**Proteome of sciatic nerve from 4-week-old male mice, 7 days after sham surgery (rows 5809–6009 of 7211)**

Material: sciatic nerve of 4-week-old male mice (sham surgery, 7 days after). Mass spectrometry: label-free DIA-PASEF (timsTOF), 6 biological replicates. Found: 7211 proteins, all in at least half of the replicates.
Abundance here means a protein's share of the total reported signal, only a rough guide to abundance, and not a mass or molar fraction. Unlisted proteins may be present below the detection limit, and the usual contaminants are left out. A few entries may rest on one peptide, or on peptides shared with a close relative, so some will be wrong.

| symbol | protein | abundance (ppm) | detected in |
| --- | --- | --- | --- |
| Camkk2 | Calcium/calmodulin-dependent protein kinase kinase 2 | 9.1 | 3/6 |
| Hcn4 | Potassium/sodium hyperpolarization-activated cyclic nucleotide-gated channel 4 | 9.1 | 6/6 |
| Soga1 |  | 9.1 | 6/6 |
| Rce1 | CAAX prenyl protease 2 | 9.1 | 6/6 |
| Rrp12 | RRP12-like protein | 9.1 | 5/6 |
| Bcar3 | Breast cancer anti-estrogen resistance protein 3 homolog | 9.1 | 5/6 |
| Pih1d1 | PIH1 domain-containing protein 1 | 9.1 | 6/6 |
| Tmem222 | Transmembrane protein 222 | 9.1 | 6/6 |
| Rgl2 | Ral guanine nucleotide dissociation stimulator-like 2 | 9 | 6/6 |
| Scarb1 | Scavenger receptor class B member 1 | 9 | 3/6 |
| Gramd4 | GRAM domain-containing protein 4 | 9 | 6/6 |
| Cacnb1/Cacnb2/Cacnb3/… | Voltage-dependent L-type calcium channel subunit beta-1 | 9 | 6/6 |
| Jam2 | Junctional adhesion molecule B | 9 | 5/6 |
| Zc3h4 | Zinc finger CCCH domain-containing protein 4 | 9 | 6/6 |
| Cpsf2 | Cleavage and polyadenylation specificity factor subunit 2 | 9 | 6/6 |
| Ccm2 | Cerebral cavernous malformations protein 2 homolog | 9 | 6/6 |
| Dbndd2 | Dysbindin domain-containing protein 2 | 9 | 6/6 |
| Ptpn2 | Tyrosine-protein phosphatase non-receptor type 2 | 9 | 6/6 |
| Csrp3 | Cysteine and glycine-rich protein 3 | 9 | 3/6 |
| Nt5dc1 | 5'-nucleotidase domain-containing protein 1 | 9 | 6/6 |
| Cdc40 | Pre-mRNA-processing factor 17 | 9 | 6/6 |
| Rfx1/Rfx2 | MHC class II regulatory factor RFX1 | 9 | 4/6 |
| Tdrp | Testis development-related protein | 9 | 6/6 |
| Clmn | Calmin | 9 | 6/6 |
| Apc | Adenomatous polyposis coli protein | 9 | 6/6 |
| Tmem229a | Transmembrane protein 229A | 8.9 | 6/6 |
| Bltp3b | Bridge-like lipid transfer protein family member 3B | 8.9 | 6/6 |
| Gga3 | ADP-ribosylation factor-binding protein GGA3 | 8.9 | 6/6 |
| Abcc4 | ATP-binding cassette sub-family C member 4 | 8.9 | 6/6 |
| Ntn1 | Netrin-1 | 8.9 | 6/6 |
| Rint1 | RAD50-interacting protein 1 | 8.9 | 6/6 |
| Rnaseh2a | Ribonuclease H2 subunit A | 8.9 | 3/6 |
| Slc22a23 | Solute carrier family 22 member 23 | 8.9 | 3/6 |
| Stxbp5 | Syntaxin-binding protein 5 | 8.9 | 6/6 |
| Rbm4/Rbm4b | RNA-binding protein 4 | 8.9 | 6/6 |
| S1pr3 | Sphingosine 1-phosphate receptor 3 | 8.9 | 6/6 |
| Cyp2j5/Cyp2j6 | Cytochrome P450 2J5 | 8.9 | 6/6 |
| Ebf2 | Transcription factor COE2 | 8.9 | 6/6 |
| Dnajc21 | DnaJ homolog subfamily C member 21 | 8.9 | 6/6 |
| Usp40 | Ubiquitin carboxyl-terminal hydrolase 40 | 8.9 | 6/6 |
| Rapgef4 | Rap guanine nucleotide exchange factor 4 | 8.9 | 5/6 |
| Rbm42 | RNA-binding protein 42 | 8.9 | 6/6 |
| Mup17 | Major urinary protein 17 | 8.8 | 3/6 |
| Trmt2a | tRNA (uracil-5-)-methyltransferase homolog A | 8.8 | 6/6 |
| Tmem120b | Transmembrane protein 120B | 8.8 | 5/6 |
| Mmaa | Methylmalonic aciduria type A homolog, mitochondrial | 8.8 | 6/6 |
| Mob3b | MOB kinase activator 3B | 8.8 | 5/6 |
| Gpr107 | Protein GPR107 | 8.8 | 6/6 |
| Rbm45 | RNA-binding protein 45 | 8.8 | 3/6 |
| Gdpgp1 | GDP-D-glucose phosphorylase 1 | 8.8 | 6/6 |
| Mast2 | Microtubule-associated serine/threonine-protein kinase 2 | 8.8 | 5/6 |
| Dennd6b/Sbf2 | Protein DENND6B | 8.8 | 6/6 |
| Ralgps2 | Ras-specific guanine nucleotide-releasing factor RalGPS2 | 8.8 | 6/6 |
| Dnajc16 | DnaJ homolog subfamily C member 16 | 8.8 | 6/6 |
| Dtnb | Dystrobrevin beta | 8.8 | 3/6 |
| Ighv3-6 | Ig heavy chain V region 3-6 | 8.8 | 6/6 |
| Sfrp2 | Secreted frizzled-related protein 2 | 8.8 | 6/6 |
| Ces1f | Carboxylesterase 1F | 8.8 | 5/6 |
| Dgki | Diacylglycerol kinase iota | 8.8 | 6/6 |
| Slc25a32 | Solute carrier family 25 member 32 | 8.7 | 6/6 |
| Nmd3 | 60S ribosomal export protein NMD3 | 8.7 | 6/6 |
| Lef1/Tcf7/Tcf7l1/… | Lymphoid enhancer-binding factor 1 | 8.7 | 4/6 |
| Iglc2/Iglc3 | Ig lambda-2 chain C region | 8.7 | 6/6 |
| Zfand2b | AN1-type zinc finger protein 2B | 8.7 | 6/6 |
| Tox3/Tox4 | TOX high mobility group box family member 3 | 8.7 | 6/6 |
| Sp1 | Transcription factor Sp1 | 8.7 | 5/6 |
| Glmp | Glycosylated lysosomal membrane protein | 8.7 | 6/6 |
| Pdcd11 | Protein RRP5 homolog | 8.7 | 6/6 |
| Usp46 | Ubiquitin carboxyl-terminal hydrolase 46 | 8.7 | 6/6 |
| Traf7 | E3 ubiquitin-protein ligase TRAF7 | 8.7 | 5/6 |
| Fgfr1op2 | FGFR1 oncogene partner 2 homolog | 8.7 | 5/6 |
| Kcnj10 | ATP-sensitive inward rectifier potassium channel 10 | 8.7 | 6/6 |
| Ccdc8 | Coiled-coil domain-containing protein 8 homolog | 8.7 | 6/6 |
| Tpk1 | Thiamine pyrophosphokinase 1 | 8.7 | 6/6 |
| Keap1 | Kelch-like ECH-associated protein 1 | 8.7 | 6/6 |
| Ehbp1l1 | EH domain-binding protein 1-like protein 1 | 8.7 | 6/6 |
| Ripor1 | Rho family-interacting cell polarization regulator 1 | 8.7 | 6/6 |
| Pcdhga4 | Protocadherin gamma-A4 | 8.7 | 5/6 |
| Maf | Transcription factor Maf | 8.7 | 6/6 |
| Mycbp | c-Myc-binding protein | 8.7 | 5/6 |
| Olfm1 | Noelin | 8.7 | 6/6 |
| Palm3 | Paralemmin-3 | 8.7 | 6/6 |
| Tnik | Traf2 and NCK-interacting protein kinase | 8.7 | 6/6 |
| B3galnt1 | UDP-GalNAc:beta-1,3-N-acetylgalactosaminyltransferase 1 | 8.7 | 4/6 |
| Fyb1 | FYN-binding protein 1 | 8.7 | 6/6 |
| Cdkal1 | Threonylcarbamoyladenosine tRNA methylthiotransferase | 8.7 | 6/6 |
| Dennd2b | DENN domain-containing protein 2B | 8.6 | 6/6 |
| Tac1 | Protachykinin-1 | 8.6 | 5/6 |
| Ttc28 | Tetratricopeptide repeat protein 28 | 8.6 | 6/6 |
| Calcoco1 | Calcium-binding and coiled-coil domain-containing protein 1 | 8.6 | 6/6 |
| Dapk2/Dapk3 | Death-associated protein kinase 2 | 8.6 | 6/6 |
| Spire1 | Protein spire homolog 1 | 8.6 | 6/6 |
| Bak1 | Bcl-2 homologous antagonist/killer | 8.6 | 6/6 |
| Foxk1 | Forkhead box protein K1 | 8.6 | 6/6 |
| Abca2 | ATP-binding cassette sub-family A member 2 | 8.6 | 6/6 |
| Scg3 | Secretogranin-3 | 8.6 | 5/6 |
| Lilrb4a | Leukocyte immunoglobulin-like receptor subfamily B member 4A | 8.6 | 3/6 |
| Alkbh5 | RNA demethylase ALKBH5 | 8.6 | 6/6 |
| Itga9 | Integrin alpha-9 | 8.6 | 6/6 |
| Mau2 | MAU2 chromatid cohesion factor homolog | 8.6 | 6/6 |
| Vangl1 | Vang-like protein 1 | 8.6 | 6/6 |
| Rmnd1 | Required for meiotic nuclear division protein 1 homolog | 8.6 | 6/6 |
| Chchd2 | Coiled-coil-helix-coiled-coil-helix domain-containing protein 2 | 8.6 | 6/6 |
| Atat1 | Alpha-tubulin N-acetyltransferase 1 | 8.6 | 6/6 |
| Mrpl34 | Large ribosomal subunit protein bL34m | 8.6 | 5/6 |
| Slc4a2 | Anion exchange protein 2 | 8.6 | 6/6 |
| Trmt1 | tRNA (guanine(26)-N(2))-dimethyltransferase | 8.6 | 4/6 |
| Ahr |  | 8.6 | 6/6 |
| Ccnd1 | G1/S-specific cyclin-D1 | 8.6 | 6/6 |
| Scaf4/Scaf8 | SR-related and CTD-associated factor 4 | 8.6 | 6/6 |
| Clgn | Calmegin | 8.6 | 6/6 |
| Msh2 | DNA mismatch repair protein Msh2 | 8.6 | 6/6 |
| Bod1l | Biorientation of chromosomes in cell division protein 1-like 1 | 8.5 | 5/6 |
| Acvr1 | Activin receptor type-1 | 8.5 | 5/6 |
| Evc | EvC complex member EVC | 8.5 | 6/6 |
| Map3k20 | Mitogen-activated protein kinase kinase kinase 20 | 8.5 | 5/6 |
| Ifnar2 | Interferon alpha/beta receptor 2 | 8.5 | 6/6 |
| Gja1 | Gap junction alpha-1 protein | 8.5 | 6/6 |
| Nhsl2 | NHS-like protein 2 | 8.5 | 6/6 |
| Khdrbs3 | KH domain-containing, RNA-binding, signal transduction-associated protein 3 | 8.5 | 6/6 |
| Habp4 | Intracellular hyaluronan-binding protein 4 | 8.5 | 6/6 |
| Rbms2 | RNA-binding motif, single-stranded-interacting protein 2 | 8.5 | 6/6 |
| Larp4 | La-related protein 4 | 8.5 | 6/6 |
| Cyp7b1 | Cytochrome P450 7B1 | 8.5 | 6/6 |
| Hlcs | Biotin--protein ligase | 8.5 | 6/6 |
| Cpt1c | Palmitoyl thioesterase CPT1C | 8.5 | 6/6 |
| Tgfbr1 | TGF-beta receptor type-1 | 8.5 | 6/6 |
| Tle5 | TLE family member 5 | 8.5 | 6/6 |
| Trmt6 | tRNA (adenine(58)-N(1))-methyltransferase non-catalytic subunit TRM6 | 8.5 | 6/6 |
| Miga2 | Mitoguardin 2 | 8.5 | 5/6 |
| Arhgap23 | Rho GTPase-activating protein 23 | 8.5 | 6/6 |
| Rnf11 | RING finger protein 11 | 8.5 | 6/6 |
| Orai1 | Calcium release-activated calcium channel protein 1 | 8.5 | 5/6 |
| Pip5k1a | Phosphatidylinositol 4-phosphate 5-kinase type-1 alpha | 8.5 | 6/6 |
| Nop16 | Nucleolar protein 16 | 8.5 | 6/6 |
| Lrrc15 | Leucine-rich repeat-containing protein 15 | 8.5 | 6/6 |
| Leprotl1 | Leptin receptor overlapping transcript-like 1 | 8.5 | 6/6 |
| Smap | Small acidic protein | 8.5 | 5/6 |
| Trim33 | E3 ubiquitin-protein ligase TRIM33 | 8.5 | 6/6 |
| Terf2 | Telomeric repeat-binding factor 2 | 8.5 | 6/6 |
| Gfm2 | Ribosome-releasing factor 2, mitochondrial | 8.5 | 5/6 |
| Rcbtb1 | RCC1 and BTB domain-containing protein 1 | 8.5 | 5/6 |
| Nudt7 | Peroxisomal coenzyme A diphosphatase NUDT7 | 8.5 | 5/6 |
| Rbbp6 | E3 ubiquitin-protein ligase RBBP6 | 8.4 | 6/6 |
| Ulk3 | Serine/threonine-protein kinase ULK3 | 8.4 | 6/6 |
| Ankrd13d | Ankyrin repeat domain-containing protein 13D | 8.4 | 6/6 |
| Senp3 | Sentrin-specific protease 3 | 8.4 | 6/6 |
| Echdc3 | Enoyl-CoA hydratase domain-containing protein 3, mitochondrial | 8.4 | 6/6 |
| Smarcd1 | SWI/SNF-related matrix-associated actin-dependent regulator of chromatin subfamily D member 1 | 8.4 | 6/6 |
| Syf2 | Pre-mRNA-splicing factor SYF2 | 8.4 | 6/6 |
| Adal |  | 8.4 | 5/6 |
| Foxo3 | Forkhead box protein O3 | 8.4 | 6/6 |
| Arhgap29 | Rho GTPase-activating protein 29 | 8.4 | 6/6 |
| Ap1g2 | AP-1 complex subunit gamma-like 2 | 8.4 | 6/6 |
| Irf2bp2 | Interferon regulatory factor 2-binding protein 2 | 8.4 | 6/6 |
| Ncapd2 | Condensin complex subunit 1 | 8.4 | 5/6 |
| Fzd1 | Frizzled-1 | 8.4 | 4/6 |
| Ccdc86 | Coiled-coil domain-containing protein 86 | 8.3 | 6/6 |
| Castor2 | Cytosolic arginine sensor for mTORC1 subunit 2 | 8.3 | 6/6 |
| Gkap1 | G kinase-anchoring protein 1 | 8.3 | 6/6 |
| Brd4 | Bromodomain-containing protein 4 | 8.3 | 5/6 |
| Sypl2 | Synaptophysin-like protein 2 | 8.3 | 3/6 |
| Kctd21 | BTB/POZ domain-containing protein KCTD21 | 8.3 | 6/6 |
| Dusp23 | Dual specificity protein phosphatase 23 | 8.3 | 6/6 |
| Arhgef4/Arhgef9/Spata13 | Rho guanine nucleotide exchange factor 4 | 8.3 | 6/6 |
| GaskbB |  | 8.3 | 6/6 |
| Nle1 | Notchless protein homolog 1 | 8.3 | 5/6 |
| Pde4a/Pde4d | 3',5'-cyclic-AMP phosphodiesterase 4A | 8.3 | 6/6 |
| Upf2 | Regulator of nonsense transcripts 2 | 8.3 | 6/6 |
| Rprd2 | Regulation of nuclear pre-mRNA domain-containing protein 2 | 8.3 | 5/6 |
| Rfc3 | Replication factor C subunit 3 | 8.3 | 6/6 |
| Znf148 | Zinc finger protein 148 | 8.3 | 5/6 |
| Slc43a1 | Large neutral amino acids transporter small subunit 3 | 8.2 | 4/6 |
| Pfdn5 | Prefoldin subunit 5 | 8.2 | 5/6 |
| Bicc1 | Protein bicaudal C homolog 1 | 8.2 | 6/6 |
| Ccnh | Cyclin-H | 8.2 | 5/6 |
| Snupn | Snurportin-1 | 8.2 | 5/6 |
| Ret | Proto-oncogene tyrosine-protein kinase receptor Ret | 8.2 | 6/6 |
| Pus10 | tRNA pseudouridine synthase Pus10 | 8.2 | 5/6 |
| Med1 | Mediator of RNA polymerase II transcription subunit 1 | 8.2 | 6/6 |
| Clp1 | Polyribonucleotide 5'-hydroxyl-kinase Clp1 | 8.2 | 3/6 |
| Abcd4 | Lysosomal cobalamin transporter ABCD4 | 8.2 | 6/6 |
| Nectin1 | Nectin-1 | 8.2 | 6/6 |
| Rarres2 | Retinoic acid receptor responder protein 2 | 8.2 | 6/6 |
| Tma16 | Translation machinery-associated protein 16 | 8.2 | 5/6 |
| Gbgt1 | Globoside alpha-1,3-N-acetylgalactosaminyltransferase 1 | 8.2 | 5/6 |
| Mrpl50 | Large ribosomal subunit protein mL50 | 8.2 | 4/6 |
| Larp4b | La-related protein 4B | 8.2 | 6/6 |
| Adgrg1 | Adhesion G-protein coupled receptor G1 | 8.2 | 4/6 |
| Bin2 | Bridging integrator 2 | 8.2 | 4/6 |
| Neu1 | Sialidase-1 | 8.2 | 6/6 |
| Gnl2 | Nucleolar GTP-binding protein 2 | 8.1 | 3/6 |
| Otulinl | Inactive ubiquitin thioesterase OTULINL | 8.1 | 5/6 |
| Dgke | Diacylglycerol kinase epsilon | 8.1 | 6/6 |
| Map4k2 | Mitogen-activated protein kinase kinase kinase kinase 2 | 8.1 | 6/6 |
| Gid8 | Glucose-induced degradation protein 8 homolog | 8.1 | 6/6 |
| Pfdn6 | Prefoldin subunit 6 | 8.1 | 4/6 |
| Sytl2 | Synaptotagmin-like protein 2 | 8.1 | 6/6 |
| Sike1 | Suppressor of IKBKE 1 | 8.1 | 4/6 |
| Isg20l2 | Interferon-stimulated 20 kDa exonuclease-like 2 | 8.1 | 6/6 |
| Nsa2 | Ribosome biogenesis protein NSA2 homolog | 8.1 | 6/6 |